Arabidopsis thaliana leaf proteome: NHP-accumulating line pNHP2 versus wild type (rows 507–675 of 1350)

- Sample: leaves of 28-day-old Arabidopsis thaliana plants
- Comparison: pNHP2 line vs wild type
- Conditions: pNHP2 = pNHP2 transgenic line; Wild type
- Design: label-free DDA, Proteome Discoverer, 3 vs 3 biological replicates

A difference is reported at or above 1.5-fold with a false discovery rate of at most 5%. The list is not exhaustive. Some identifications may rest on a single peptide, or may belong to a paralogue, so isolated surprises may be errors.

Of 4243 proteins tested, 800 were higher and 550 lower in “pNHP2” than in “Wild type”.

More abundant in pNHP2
symbol	name	factor	consistent replicates
LRR-RLK	Probable leucine-rich repeat receptor-like serine/threonine-protein kinase At3g14840	3×	3/3
SE	Serrate RNA effector molecule	3×	3/3
PDIL1-3	Protein disulfide isomerase-like 1-3	3×	3/3
At5g23890	GPI-anchored adhesin-like protein	3×	3/3
PDIL2-2	Protein disulfide-isomerase like 2-2	3×	3/3
SIRB	Sirohydrochlorin ferrochelatase, chloroplastic	3×	3/3
At1g14650	Probable splicing factor 3A subunit 1	3×	3/3
MFP1	MAR-binding filament-like protein 1	3×	3/3
At3g07570	Cytochrome b561 and DOMON domain-containing protein At3g07570	3×	3/3
ACO4	1-aminocyclopropane-1-carboxylate oxidase 4	3×	3/3
RZ1A	Glycine-rich RNA-binding protein RZ1A	3×	3/3
PDIL1-1	Protein disulfide isomerase-like 1-1	3×	3/3
At3g46100	Histidine--tRNA ligase, chloroplastic/mitochondrial	3×	3/3
PVA12	Vesicle-associated protein 1-2	2.9×	3/3
PNG1	Peptide-N(4)-(N-acetyl-beta-glucosaminyl)asparagine amidase	2.9×	3/3
PPI1	Proton pump-interactor 1	2.9×	3/3
HOS1	E3 ubiquitin-protein ligase HOS1	2.9×	3/3
TPK1	Thiamine pyrophosphokinase 1	2.9×	3/3
At5g48380	Probably inactive leucine-rich repeat receptor-like protein kinase At5g48380	2.9×	3/3
SSL12	Protein STRICTOSIDINE SYNTHASE-LIKE 12	2.9×	3/3
CYP71B23	Cytochrome P450 71B23	2.9×	3/3
CPK3	Calcium-dependent protein kinase 3	2.9×	3/3
At1g61730	Probable transcription factor At1g61730	2.9×	2/2
PDS5C	Sister chromatid cohesion protein PDS5 homolog C	2.9×	3/3
HEXO1	Beta-hexosaminidase 1	2.9×	3/3
ATX5	Histone-lysine N-methyltransferase ATX5	2.9×	3/3
At1g05270	(thale cress) hypothetical protein	2.8×	3/3
ERDJ3B	DnaJ protein ERDJ3B	2.8×	3/3
AT3G06670	Binding protein	2.8×	3/3
AED1	Aspartyl protease AED1	2.8×	3/3
AT1G54090	Exocyst subunit Exo70 family protein	2.8×	3/3
PAT24	Protein S-acyltransferase 24	2.8×	3/3
CAD5	Cinnamyl alcohol dehydrogenase 5	2.8×	3/3
At5g65950	FUNCTIONS IN: molecular_function unknown	2.8×	3/3
AOC3	Allene oxide cyclase 3, chloroplastic	2.8×	3/3
CYP71B11	Cytochrome P450 71B11	2.8×	3/3
At3g53980	(thale cress) hypothetical protein	2.7×	3/3
At5g12240	Uncharacterized protein	2.7×	3/3
AT3G07720		2.7×	3/3
At1g31130	F28K20.6 protein	2.7×	3/3
At1g11330	G-type lectin S-receptor-like serine/threonine-protein kinase At1g11330	2.7×	3/3
CPK29	Calcium-dependent protein kinase 29	2.7×	3/3
CDC48A	Cell division control protein 48 homolog A	2.7×	3/3
HIR2	Hypersensitive-induced response protein 2	2.7×	3/3
At1g52780	Protein of unknown function (DUF2921)	2.7×	3/3
At2g20930	AT2G20930 protein	2.7×	3/3
At2g40600	Appr-1-p processing enzyme family protein	2.7×	3/3
ALIS1	ALA-interacting subunit 1	2.7×	3/3
At3g29075	Glycine-rich protein	2.7×	3/3
SYP121	Syntaxin-121	2.7×	3/3
PUX2	Plant UBX domain-containing protein 2	2.7×	3/3
UGT92A1	UDP-glycosyltransferase 92A1	2.7×	3/3
PA200	Proteasome activator subunit 4	2.7×	3/3
CDC48E	Cell division control protein 48 homolog E	2.7×	3/3
AT5G54940		2.6×	3/3
ERDJ2B	DnaJ protein ERDJ2B	2.6×	3/3
AGD12	ADP-ribosylation factor GTPase-activating protein AGD12	2.6×	3/3
PRP8A	Pre-mRNA-processing-splicing factor 8A	2.6×	3/3
KDSB	3-deoxy-manno-octulosonate cytidylyltransferase, mitochondrial	2.6×	3/3
At1g06060	LisH and RanBPM domains containing protein	2.6×	3/3
IPUT1	Inositol phosphorylceramide glucuronosyltransferase 1	2.6×	3/3
NUDT7	Nudix hydrolase 7	2.6×	3/3
At4g27270	Probable NAD(P)H dehydrogenase (quinone) FQR1-like 1	2.6×	3/3
FSD2	Superoxide dismutase [Fe] 2, chloroplastic	2.6×	3/3
At4g29680	Alkaline-phosphatase-like family protein	2.6×	3/3
KING1	SNF1-related protein kinase regulatory subunit gamma-1	2.6×	3/3
FKBP62	Peptidyl-prolyl cis-trans isomerase FKBP62	2.6×	3/3
At5g53330	Proline-rich cell wall protein-like	2.6×	3/3
AT3G54150	Embryonic abundant protein-like	2.5×	3/3
SCAMP3	Secretory carrier-associated membrane protein 3	2.5×	3/3
At5g59870	Probable histone H2A.7	2.5×	3/3
GSTU27	Glutathione S-transferase U27	2.5×	3/3
BIR2	Inactive LRR receptor-like serine/threonine-protein kinase BIR2	2.5×	3/3
At2g03980	GDSL esterase/lipase At2g03980	2.5×	3/3
PDIL1-4	Protein disulfide isomerase-like 1-4	2.5×	3/3
At1g55450	S-adenosyl-L-methionine-dependent methyltransferases superfamily protein	2.5×	3/3
ACA2	Calcium-transporting ATPase 2, plasma membrane-type	2.5×	3/3
At5g64430	At5g64430	2.5×	3/3
At1g18660	Zinc finger (C3HC4-type RING finger) family protein	2.5×	3/3
PYD1	Dihydropyrimidine dehydrogenase (NADP(+)), chloroplastic	2.5×	3/3
CRK41	Cysteine-rich receptor-like protein kinase 41	2.5×	3/3
At1g29350	Kinase-related protein of unknown function (DUF1296)	2.5×	3/3
SDP6	Glycerol-3-phosphate dehydrogenase SDP6, mitochondrial	2.5×	3/3
At4g34480	Glucan endo-1,3-beta-glucosidase 7	2.5×	3/3
At3g49140	Uncharacterized protein At3g49140	2.5×	3/3

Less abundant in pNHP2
symbol	protein	factor	consistent replicates
GAE1	UDP-glucuronate 4-epimerase 1	1.9×	3/3
At2g42975	Myosin-G heavy chain-like protein	1.9×	3/3
LHCA5	Photosystem I chlorophyll a/b-binding protein 5, chloroplastic	1.9×	3/3
UGT74B1	UDP-glycosyltransferase 74B1	1.9×	3/3
PAO5	Probable polyamine oxidase 5	1.9×	3/3
At3g61080	Protein-ribulosamine 3-kinase, chloroplastic	1.9×	3/3
At1g09490	NAD-dependent epimerase/dehydratase domain-containing protein	1.9×	3/3
At1g14345	NAD(P)-linked oxidoreductase superfamily protein	1.9×	3/3
MPH1	Protein MAINTENANCE OF PSII UNDER HIGH LIGHT 1	1.9×	3/3
rpl16	Large ribosomal subunit protein uL16c	1.9×	3/3
FTSHI1	Probable inactive ATP-dependent zinc metalloprotease FTSHI 1, chloroplastic	1.9×	3/3
ndhI	NAD(P)H-quinone oxidoreductase subunit I, chloroplastic	1.9×	3/3
At3g61260	Uncharacterized protein At3g61260	1.9×	3/3
TIP2-2	Probable aquaporin TIP2-2	1.9×	3/3
FUC1	Alpha-L-fucosidase 1	1.9×	3/3
HEMA1	Glutamyl-tRNA reductase 1, chloroplastic	1.9×	3/3
LSH3	Protein LIGHT-DEPENDENT SHORT HYPOCOTYLS 3	1.8×	3/3
GUN4	Tetrapyrrole-binding protein, chloroplastic	1.8×	3/3
ABCB26	ABC transporter B family member 26, chloroplastic	1.8×	3/3
psbF	Cytochrome b559 subunit beta	1.8×	3/3
At4g39970	Haloacid dehalogenase-like hydrolase domain-containing protein At4g39970	1.8×	3/3
ERD3	Probable methyltransferase PMT21	1.8×	3/3
ALA11	Probable phospholipid-transporting ATPase 11	1.8×	3/3
AT1G19140	FUNCTIONS IN: molecular_function unknown	1.8×	3/3
PAP8	Probable plastid-lipid-associated protein 8, chloroplastic	1.8×	3/3
FKBP18	Peptidyl-prolyl cis-trans isomerase FKBP18, chloroplastic	1.8×	3/3
PDX13	Pyridoxal 5'-phosphate synthase subunit PDX1.3	1.8×	3/3
ndhJ	NAD(P)H-quinone oxidoreductase subunit J, chloroplastic	1.8×	3/3
RPL35	Large ribosomal subunit protein bL35c	1.8×	3/3
At5g58410	E3 ubiquitin-protein ligase listerin	1.8×	3/3
PES1	Phytyl ester synthase 1, chloroplastic	1.8×	3/3
TIC62	Protein TIC 62, chloroplastic	1.8×	3/3
CGLD27	Protein CONSERVED IN THE GREEN LINEAGE AND DIATOMS 27, chloroplastic	1.8×	3/3
CYS1	Cysteine proteinase inhibitor 1	1.8×	3/3
AT1G19740	ATP-dependent protease La (LON) domain protein	1.8×	3/3
PAL3	Phenylalanine ammonia-lyase 3	1.8×	3/3
AT5G42070	Uncharacterized protein At5g42070	1.8×	3/3
ZFN1	Zinc finger CCCH domain-containing protein 33	1.8×	3/3
GNAT7	GCN5-related N-acetyltransferase 7, chloroplastic	1.8×	3/3
SKL1	Probable inactive shikimate kinase like 1, chloroplastic	1.8×	3/3
AKR4C10	Aldo-keto reductase family 4 member C10	1.8×	3/3
PDH-E1 BETA	Pyruvate dehydrogenase E1 component subunit beta-2, chloroplastic	1.8×	3/3
At5g08650	Translation factor GUF1 homolog, chloroplastic	1.8×	3/3
At1g09310	T31J12.3 protein	1.8×	3/3
ENODL9	Early nodulin-like protein 9	1.8×	3/3
RP1	Pyruvate, phosphate dikinase regulatory protein 1, chloroplastic	1.8×	3/3
rpl36	Large ribosomal subunit protein bL36c	1.8×	3/3
At5g50115	Molecular chaperone Hsp40/DnaJ family protein	1.8×	3/3
DJ1F	DJ-1 protein homolog F	1.8×	3/3
SQD2	Sulfoquinovosyl transferase SQD2	1.8×	3/3
HEXO3	Beta-hexosaminidase 3	1.8×	3/3
At5g35970	P-loop containing nucleoside triphosphate hydrolases superfamily protein	1.8×	3/3
SCPL8	Serine carboxypeptidase-like 8	1.8×	3/3
At1g70820	phosphoglucomutase (alpha-D-glucose-1,6-bisphosphate-dependent)	1.8×	3/3
WDR26	WD repeat-containing protein 26 homolog	1.8×	3/3
At2g44210	At2g44210/F4I1.2	1.8×	3/3
TAT3	Probable aminotransferase TAT3	1.8×	3/3
CFBP1	Fructose-1,6-bisphosphatase 1, chloroplastic	1.8×	3/3
At5g27290	Stress regulated protein	1.8×	3/3
psbH	Photosystem II reaction center protein H	1.8×	3/3
At3g20820	Leucine-rich repeat (LRR) family protein	1.8×	3/3
UGT88A1	UDP-glycosyltransferase 88A1	1.8×	3/3
At4g18810	NAD(P)-binding Rossmann-fold superfamily protein	1.8×	3/3
PIP1-5	Probable aquaporin PIP1-5	1.8×	3/3
PNSB1	Photosynthetic NDH subunit of subcomplex B 1, chloroplastic	1.8×	3/3
PDX11	Pyridoxal 5'-phosphate synthase subunit PDX1.1	1.8×	3/3
GLUTRBP	Glutamyl-tRNA reductase-binding protein, chloroplastic	1.8×	3/3
CER2	Protein ECERIFERUM 2	1.8×	3/3
At1g73110	Ribulose bisphosphate carboxylase/oxygenase activase, chloroplastic	1.8×	3/3
At5g46580	Pentatricopeptide repeat-containing protein At5g46580, chloroplastic	1.8×	3/3
TOL2	TOM1-like protein 2	1.8×	3/3
PRF5	Profilin-5	1.8×	3/3
ndhD	NAD(P)H-quinone oxidoreductase chain 4, chloroplastic	1.7×	3/3
At4g12830	AT4g12830/T20K18_180	1.7×	3/3
ISU1	Iron-sulfur cluster assembly protein 1	1.7×	3/3
FBA5	Fructose-bisphosphate aldolase 5, cytosolic	1.7×	3/3
FLA13	Fasciclin-like arabinogalactan protein 13	1.7×	3/3
GASA14	Gibberellin-regulated protein 14	1.7×	3/3
PGRL1A	PGR5-like protein 1A, chloroplastic	1.7×	3/3
AAE7	Acetate/butyrate--CoA ligase AAE7, peroxisomal	1.7×	3/3
CYP97A3	Protein LUTEIN DEFICIENT 5, chloroplastic	1.7×	3/3
CDI	Protein CDI	1.7×	3/3
RPS6	Small ribosomal subunit protein bS6c	1.7×	3/3
LPAT1	1-acyl-sn-glycerol-3-phosphate acyltransferase LPAT1, chloroplastic	1.7×	3/3